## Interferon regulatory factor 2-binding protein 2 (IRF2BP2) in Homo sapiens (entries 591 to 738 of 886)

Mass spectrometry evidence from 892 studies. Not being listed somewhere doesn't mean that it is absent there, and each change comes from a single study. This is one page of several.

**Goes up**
• liver tissue from patients with hepatocellular carcinoma | hepatocellular carcinoma tumor vs adjacent non-tumor tissue | 3.7× (n=124)
• human LNCaP prostate cancer cells grown as 3D organoids in matrix | bicalutamide-resistant vs parental | 1.7× (n=4)
• human LNCaP prostate cancer cells grown as 3D organoids in matrix | apalutamide-resistant vs parental | 2× (n=4)
• IL-2 expanded human MAIT cells isolated from blood and cultured | stimulation (anti-CD3/CD28, IL-12, IL-18, 18 h) vs IL-2 only | 2.2× (n=4)
• human MCF-7 breast cancer cells | FGF2 (24 h) vs control | 2.1× (n=3)
• human MCF-7 breast cancer cells | FGF4 (24 h) vs control | 2.1× (n=3)
• human MCF7 breast cancer cells | long-term estrogen-deprived (LTED) vs parental, both serum-starved and unstimulated | 1.5× (n=3)
• human MCF7 breast cancer cells | long-term estrogen-deprived (LTED) cells in their own estrogen-free medium vs parental cells in normal medium | 1.8× (n=3)
• human MCF7 breast cancer cells | long-term estrogen deprivation vs parental regular medium | 1.8× (n=3)
• human MDA-MB-231 triple-negative breast cancer cells | cisplatin-resistant vs cisplatin-sensitive | 1.6× (n=3)
• human MDA-MB-231 breast cancer cells vs human MCF-10A breast epithelial cells | MDA-MB-231 triple-negative breast cancer cells vs non-tumorigenic MCF-10A cells | 2.3× (n=9)
• mitochondria isolated from COX4I1-knockout human MOLM-13 leukemia cells | wild-type COX4I1 cDNA vs empty vector | 1.3× (n=3)
• human primary myoblasts from quadriceps muscle | Zika virus Pf13 (48 h) vs mock-infected | quantified only in Pf13 48 h (n=3)
• formalin-fixed paraffin-embedded pancreas tissue from people | acinar cell carcinoma vs normal | 1.6× (n=9)
• human PC-3 prostate cancer cells | long-term zinc treatment vs untreated | 2.9× (n=3)
• laser-microdissected cells from formalin-fixed prostate tissue of a patient with signet ring cell carcinoma | signet ring carcinoma cells vs non-cancerous epithelial cells | 2.2× (n=3)
• full-thickness skin biopsies from leg wounds of healthy older adults | 2 days after wounding vs 1 day after wounding | 1.5× (n=14)
• chromatin fraction of human U2OS ARH3 knockout cells | olaparib vs DMSO, both ARH3 knockout with 90 min H2O2 | 1.6× (n=4)
• culture supernatant of human U937 cells | TNF plus Smac mimetic plus IDN-6556 (3 h) vs untreated | 2.1× (n=4)
• culture supernatant of human U937 cells | TNF plus Smac mimetic plus IDN-6556 (7 h) vs untreated | 2.3× (n=4)

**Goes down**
• human 22Rv1 prostate cancer cells | PeS-9 (4 µM, 48 h) vs DMSO vehicle | 1.9× (n=3)
• human A549 lung carcinoma cells (lysate) | actinomycin D + nutlin-3a vs untreated | 1.7× (n=3)
• human A549 cells | PR8 wild-type influenza A virus infection vs mock | 1.6× (n=6)
• human A549 cells | PR8 virus with NS1 F103/M106 infection vs mock | 1.6× (n=6)
• human A549 lung adenocarcinoma cells pre-treated with interferon alpha | RTCB knockout vs non-targeting control, both pre-treated with interferon alpha | 1.6× (n=4)
• human A549 lung adenocarcinoma cells | bleomycin (60 ug/mL, 72 h) vs DMSO control | 1.9× (n=5)
• human A549 lung adenocarcinoma cells | dexamethasone (1 µM, 48 h) vs untreated | 1.7× (n=4)
• human ASC/TERT1 adipose-derived mesenchymal stem cells carrying a control shRNA vector | osteogenic induction for 14 days vs growth medium (day 0), control shRNA cells | 1.9× (n=3)
• human Calu-3 cells | SARS-CoV-2 infection (24 h) vs mock | 1.5× (n=3)
• colon mucosa from surgical resections of humans | inflamed Crohn's disease vs non-IBD control | 1.5× (n=8)
• differentiated epithelial cells of human colon organoids grown in vitro vs stem cells of human colon organoids grown in vitro | differentiated cells vs stem cells | 1.9× (n=3)
• 10-week cortical organoids differentiated from human induced pluripotent stem cells vs human induced pluripotent stem cells (UCLiOO017-A-1 line) | cortical organoids (IDMA medium) vs undifferentiated iPSCs | 2.4× (n=3)
• cultured human cells | covalent PIN1 inhibitor CL71 vs DMSO | 1.3× (n=2)
• human neural stem cells differentiated in culture for 14 days vs human neural stem cells in culture | 14 days of differentiation (PBS) vs undifferentiated | 2.3× (n=3)
• FACS-sorted erythroid cells from in vitro differentiation of human CD34+ hematopoietic stem and progenitor cells | orthochromatic stage vs polychromatophilic stage | 1.5× (n=4)
• human HCC827 lung adenocarcinoma cells | gefitinib-resistant HCC827/GR vs parental HCC827 | 2.7× (n=3)
• human HEK293 cells | MRPS27 knockout vs wild type | 2.1× (n=4)
• human HEK293 cells | MRPS31 knockout vs wild type | 2.5× (n=4)
• human HEK293 cells | BI03058451 (1 µM, 24 h) vs DMSO | 1.3× (n=3)
• human HEK293 cells | cycloheximide (100 µg/ml, 24 h) vs DMSO | 1.4× (n=3)
• human HEK293 cells | CC-885 (1 µM, 24 h) vs DMSO | 1.4× (n=3)
• human HEK293T cells | DMAC1 knockout vs wild type | 1.9× (n=3)
• human HEK293T cells | NDUFB10 knockout vs wild type | 1.7× (n=3)
• human HEK293T cells | MLN4924 vs DMSO in complete medium | 1.8× (n=4)
• human HFFF-TERT fibroblasts | vaccinia virus 18 h vs 18 h mock | 1.4× (n=3)
• human HFFF-TERT telomerase-immortalised foreskin fibroblasts | MVA infection (12 h) vs mock-infected | 1.9× (n=2)
• human HFFF-TERT telomerase-immortalised foreskin fibroblasts | MVA infection (18 h) vs mock-infected | 1.9× (n=2)
• human HFFF-TERT telomerase-immortalised foreskin fibroblasts | MVA infection with cytosine arabinoside (18 h) vs mock-infected | 2× (n=2)
• immortalized human gingival keratinocyte HGEK-16 cells | HK83 Δhcp vs wild-type HK83, both with A. actinomycetemcomitans JP2 | 2.5× (n=6)
• immortalized human gingival keratinocyte HGEK-16 cells | HK83 Δtle5 Δglh vs wild-type HK83, both with A. actinomycetemcomitans JP2 | 2.5× (n=6)
• human HL-60 acute myeloid leukemia cells | venetoclax-azacitidine resistant subline vs parental | 1.7× (n=4)
• human HMC3 microglial cells | narciclasine (24 h) vs DMSO | 2.7× (n=3)
• human hTERT RPE-1 retinal pigment epithelial cells | ionizing radiation-induced senescence vs proliferating cells | 3.1× (n=4)
• human Huh7.5 hepatoma cells transduced with lentivirus | Zika virus infection vs mock, in empty-vector control cells | 7.6× (n=4)
• human Huh7.5 hepatoma cells transduced with lentivirus | dengue virus 2 infection vs mock, in empty-vector control cells | 2.3× (n=5)
• NP-40-insoluble fraction of human IMR90 lung fibroblasts | replicative senescent vs proliferative, both ATP-supplemented | 1.7× (n=4)
• NP-40-soluble fraction of human IMR90 lung fibroblasts | replicative senescent vs proliferative, both ATP-supplemented | 1.7× (n=4)
• proliferative early-passage human IMR90 lung fibroblasts | Inflachromene (5 days) vs untreated | 2.6× (n=3)
• proliferative early-passage human IMR90 lung fibroblasts | DMAG-17 (3 days) vs untreated | 1.8× (n=3)
• proliferative early-passage human IMR90 lung fibroblasts | serum starvation (0.01% FBS, 1 day) vs complete medium | 2× (n=3)
• human IMR90 lung fibroblasts | replicative senescence vs proliferative cells | 1.5× (n=4)
• H9 human embryonic stem cells differentiating into induced neurons by NGN2 induction | day 1 vs day 0 of neuronal differentiation | 1.3× (n=2)
• day-12 induced neurons derived from human H9 embryonic stem cells | ATG12 knockout vs wild type | 1.4× (n=3)
• human H9 embryonic stem cell-derived induced neurons at day 20 of differentiation | ATG12 knockout vs wild type | 1.3× (n=4)
• human iPSC-derived cells carrying doxycycline-inducible NGN2, cultured feeder-free | day 14 of neuronal induction vs undifferentiated iPSCs | 1.6× (n=3)
• decellularized extracellular matrix deposited by iPSC-derived cardiac fibroblasts | pro-fibrotic conditions (no bFGF, higher seeding density) vs control (bFGF) | 2.4× (n=3)
• human KOLF2.1J iPSCs differentiated into neurons in culture | day 14 of neuronal differentiation vs undifferentiated iPSCs | 2× (n=5)
• human KOLF2.1J iPSCs differentiated into neurons in culture | day 21 of neuronal differentiation vs undifferentiated iPSCs | 1.8× (n=5)
• human KOLF2.1J iPSCs differentiated into neurons in culture | day 28 of neuronal differentiation vs undifferentiated iPSCs | 1.9× (n=5)
• human NGN3-inducible iPSC-derived neurons (NGN3m line) differentiated in culture | day 5 vs day 3 of doxycycline-induced NGN3 differentiation | 2.4× (n=3)
• human Ff-I01 iPSCs differentiated into hepatocyte-like cells in 2D culture | day 7 of differentiation vs day 0 iPSCs | 1.5× (n=3)
• human jejunal enteroids derived from adult stem cells | apical-out suspension culture vs Matrigel culture, both in differentiation medium for 6 days | 5.5× (n=4)
• human JeKo-1 mantle cell lymphoma cells with CRISPR activation | CTL019 CAR-T cells (3 days) vs no CAR-T cells, non-targeting control | 1.8× (n=3)
• human Jurkat T cells | activation for 18 h vs unstimulated | 1.5× (n=3)
• human K562 chronic myeloid leukemia cells and their imatinib-resistant derivative ImR | imatinib-resistant ImR vs parental K562, both drug-free | 1.5× (n=4)
• immortalized human KM155C25 skeletal muscle satellite cells | differentiation day 1 (24 h) vs proliferating myoblasts (day -1) | 1.4× (n=3)
• fresh-frozen tumour tissue from patients with liver or bile duct cancers | hepatocellular carcinoma vs intrahepatic cholangiocarcinoma on normal liver | 3.9× (n=6)
• human LNCaP prostate cancer cells vs human RWPE-1 benign prostate epithelial cells | LNCaP prostate cancer cells vs benign RWPE-1 cells, both in MEM | 2.7× (n=3)
• human LNCaP cells | compound T (48 h) vs DMSO | 2.3× (n=3)
• human LUHMES cells differentiated towards neurons in culture | day 15 of differentiation vs day 0, wild type | 2.9× (n=3)
• airway cells laser-microdissected from human lung tissue sections | fibrotic uninvolved airways vs non-fibrotic control airways | quantified only in Non-fibrotic (n=6)
• airway cells laser-microdissected from human lung tissue sections | fibrotic honeycomb airways vs non-fibrotic control airways | quantified only in Non-fibrotic (n=6)
• monocyte-derived myeloid cells from healthy human blood donors vs monocytes from healthy human blood donors | M1 macrophages vs monocytes | 2.6× (n=3)
• monocyte-derived myeloid cells from healthy human blood donors vs monocytes from healthy human blood donors | M2 macrophages vs monocytes | 4.2× (n=3)
• human MCF7 breast cancer cells | STARD7 shRNA knockdown vs control shRNA | 1.6× (n=3)
• human MDA-MB-231 breast cancer cells | palbociclib (7 days) vs DMSO, in serum-containing medium | 1.3× (n=2)
• human MDA-MB-231 breast cancer cells | palbociclib (7 days) vs DMSO, serum-free medium for the last 24 h | 1.3× (n=3)
• human MDA-MB-231 breast cancer cells | Melbourne Medium vs conventional DMEM, both in 2D culture | 1.8× (n=4)
• human MDA-MB-231 breast cancer cells | actinomycin D (18 h) vs untreated | 2.4× (n=5)
• human MM1.S multiple myeloma cells | dexamethasone plus spironolactone 10 µM vs solvent control | 1.8× (n=4)
• human MOLM-13 acute myeloid leukemia cells | 0.5 µM decitabine vs untreated | 1.5× (n=4)
• human high-grade serous ovarian cancer cells | BCL2 inhibitor (72 h) vs DMSO | 2× (n=3)
• human high-grade serous ovarian cancer cells | MEK inhibitor (72 h) vs DMSO | 1.7× (n=3)
• human PANC-1 pancreatic cancer cells | PRLX-93936 (500 nM, 10 h) vs DMSO | 1.9× (n=3)
• human PaTu-8988T pancreatic cancer cells | 5 uM brequinar (24 h) vs DMSO | 1.8× (n=3)
• human PC3 prostate cancer cells vs human RWPE-1 benign prostate epithelial cells | PC3 prostate cancer cells vs benign RWPE-1 cells, both in MEM | 2× (n=3)
• human PC3 cells | compound T (48 h) vs DMSO | 3.3× (n=3)
• primary human hepatocytes in culture | diclofenac (6 h) vs untreated | 1.9× (n=3)
• human ReNcell neural stem cells differentiated into neurons | day 3 vs day 0 of neuronal induction, 2D culture | 1.9× (n=2)
• human ReNcell neural stem cells differentiated into neurons | day 8 vs day 0 of neuronal induction, 2D culture | 1.8× (n=2)
• human ReNcell neural stem cells differentiated into neurons | day 18 vs day 0 of neuronal induction, 2D culture | 1.9× (n=2)
• human ReNcell neural stem cells differentiated into neurons | day 8 vs day 0 of neuronal induction, 3D culture | 1.8× (n=2)
• human ReNcell neural stem cells differentiated into neurons | day 18 vs day 0 of neuronal induction, 3D culture | 3.3× (n=2)
• human RWPE-1 benign prostate epithelial cells | KSFM vs MEM culture medium in RWPE-1 cells | 2× (n=3)
• human SEM B-cell acute lymphoblastic leukemia cells carrying an auxin-inducible degron on CTCF | CTCF degradation by IAA (48 h) vs untreated | 1.3× (n=3)
• in vitro differentiated human SGBS adipocytes | 10 µM TBBPS vs DMSO (4 days) | 1.5× (n=4)
• in vitro differentiated human SGBS adipocytes | 10 µM TBBPA vs DMSO (8 days) | 1.8× (n=4)
• in vitro differentiated human SGBS adipocytes | 10 µM TCBPS vs DMSO (8 days) | 1.5× (n=4)
• human SH-SY5Y neuroblastoma cells | retinoic acid (7 days) vs vehicle | quantified only in vehicle 7 d (n=3)
• human SH-SY5Y neuroblastoma cells | heterozygous USP7 knockout vs wild type, differentiated | 1.6× (n=3)
• human SH-SY5Y neuroblastoma cells | differentiated vs undifferentiated, wild type | 1.9× (n=3)
• human SH-SY5Y neuroblastoma cells | FT671 vs DMSO, undifferentiated | 2× (n=3)
• human SH-SY5Y neuroblastoma cells | retinoic acid in 10% FBS for 6 days vs undifferentiated | 2.2× (n=3)
• human SH-SY5Y neuroblastoma cells | retinoic acid then retinoic acid plus TPA in 10% FBS for 6 days vs undifferentiated | 1.6× (n=3)
• human SH-SY5Y neuroblastoma cells | retinoic acid in 3% FBS for 6 days vs undifferentiated | 2.2× (n=3)
• human SH-SY5Y neuroblastoma cells | retinoic acid then retinoic acid plus TPA in 3% FBS for 6 days vs undifferentiated | 1.7× (n=3)
• human SH-SY5Y neuroblastoma cells | differentiation for 10 days vs undifferentiated, wild type | 1.9× (n=3)
• human SUM159 breast cancer cells | MZ1-resistant vs parental | 1.8× (n=4)
• human SW1222 colorectal cancer cells | acidic pH 6.4 vs pH 7.4, both in hypoxia | 1.7× (n=3)
• human SW620 colorectal cancer cells | oxaliplatin vs untreated, both with OGT knockdown | 20× (n=3)
• intact dorsal forebrain-enriched telencephalic organoids grown from human H9 embryonic stem cells | day 90 vs day 60 | 1.3× (n=3)
• human THP-1 monocytic cells | LPS (100 ng/ml, 24 h) vs untreated | 1.6× (n=3)
• human THP-1 cells | Semliki Forest virus infection vs mock | 1.6× (n=4)
• human wild-type THP-1 cells | PMA (24 h) vs untreated | 2.6× (n=4)
• human CAPN2-knockout THP-1 cells | PMA (24 h) vs untreated, in CAPN2 knockout cells | 2.8× (n=4)
• PMA-differentiated human THP-1 macrophages | MVA infection (12 h) vs mock-infected (12 h) | 2.2× (n=2)
• PMA-differentiated human THP-1 macrophages | MVA infection with cytosine arabinoside (12 h) vs mock-infected (12 h) | 2.2× (n=2)
• PMA-differentiated human THP-1 macrophages vs human THP-1 cells | PMA-differentiated M0 macrophages vs undifferentiated THP-1 monocytes | 3.6× (n=3)
• human U1 promonocytic cells latently infected with HIV-1 | prostratin vs untreated | 1.8× (n=3)
• human U1 promonocytic cells latently infected with HIV-1 | DON vs untreated | 1.5× (n=3)
• human U1 promonocytic cells latently infected with HIV-1 | DON plus prostratin vs untreated | 1.8× (n=3)
• human U251 glioblastoma cells under continuous temozolomide treatment | temozolomide for 6 days vs untreated | 1.5× (n=5)
• human U937 promonocytic cells | prostratin vs untreated | 1.4× (n=3)
• human U937 promonocytic cells | DON vs untreated | 1.6× (n=3)
• human U937 promonocytic cells | DON plus prostratin vs untreated | 1.8× (n=3)
• human WI-38 fibroblast cells | aging vs control | 2.8×

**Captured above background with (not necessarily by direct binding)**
• RIME pull-downs from human 42D enzalutamide-resistant prostate cancer cells | ARNTL pull-down vs IgG, enzalutamide-resistant 42D cells | 4.9× (n=4)
• streptavidin pull-downs of biotinylated proteins from human A375 melanoma cells expressing miniTurbo-tagged SOX10 vs streptavidin pull-downs of biotinylated proteins from human A375 melanoma cells expressing nuclear-localized miniTurbo | N-terminal miniTurbo-SOX10 pull-down vs NLS-miniTurbo control | quantified only in mT-SOX10 (n=3)
• streptavidin BioID pull-downs from human HEK293 T-REx Flp-In cells | BirA*-FTO pull-down vs NLS-BirA* | 2.2× (n=4)
• streptavidin BioID pull-downs from human HEK293 T-REx Flp-In cells | BirA*-CAPAM pull-down vs NLS-BirA* | 3.6× (n=3)
• streptavidin BioID pull-downs from human HEK293 T-REx Flp-In cells | BirA*-METTL3 (N-terminal) pull-down vs NLS-BirA* | 2.4× (n=4)
• His-PARP10 pull-downs from human HCT116 cell lysate | PARP10 pull-down vs control pull-down | 2.1× (n=4)
• APEX proximity-labelling streptavidin pull-downs from human HEK293 cells expressing mu-opioid receptor | EYA4-APEX vs cytosolic APEX | 5.3× (n=3)
• streptavidin pull-downs from human HEK293 cells | BirA*Flag-tLT330 pull-down vs BirA*Flag alone | 3× (n=3)
• anti-GFP pull-downs from human HEK293 cells | GFP-NRBP1 pull-down vs wild-type cells (no GFP), untreated | 2.5× (n=5, technical repeats)
• pull-downs from the cytoplasmic fraction of DSP-crosslinked human HEK293-F cells | anti-CCT3 IP vs mock IgG IP, cytoplasmic fraction | quantified only in cytoplasm CCT3 (n=4)
• probe-labelling pull-downs from human HEK293 MSR cells | 0.1 uM Rabazi probe vs 0.1 uM rabeprazole without azide | 2.6× (n=3)
• probe-labelling pull-downs from human HEK293 MSR cells | 1 uM Rabazi probe vs 1 uM rabeprazole without azide | 6.9× (n=3)